## ckmb (creatine kinase), Danio rerio

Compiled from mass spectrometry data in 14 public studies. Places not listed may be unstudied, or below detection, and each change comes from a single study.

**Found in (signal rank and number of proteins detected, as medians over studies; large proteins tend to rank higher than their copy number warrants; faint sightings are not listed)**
* larval trunk: #54 of 5700 (1 study)
* embryo: #27 of 1000 (2 studies)
* PAC2 cells: #68 of 6400 (1 study)
* larva: #39 of 1300 (1 study)
* atrium: #350 of 5300 (1 study)
* medulla oblongata: #130 of 580 (1 study)
* testis: #260 of 1100 (1 study)
* eye: #340 of 1700 (2 studies, 330 to 340)
* ventricle: #720 of 5000 (1 study)
* liver: #300 of 700 (1 study)
* telencephalon: #420 of 700 (1 study)
* endothelial cells: #780 of 2000 (1 study)
* sperm: #1300 of 4700 (1 study)
* gastrointestinal tract: #960 of 1700 (1 study)

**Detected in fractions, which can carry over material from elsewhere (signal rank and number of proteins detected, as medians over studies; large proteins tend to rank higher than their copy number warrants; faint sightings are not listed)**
* skeletal muscle, mitochondria: #20 of 1100 (1 study)

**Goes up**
* whole eyes of adult zebrafish; bbs1 knockout vs wild type: 1.7-fold (n=4)

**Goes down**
* deyolked whole zebrafish larvae; eif2b3 knockout vs wild type: 1.4-fold (n=3)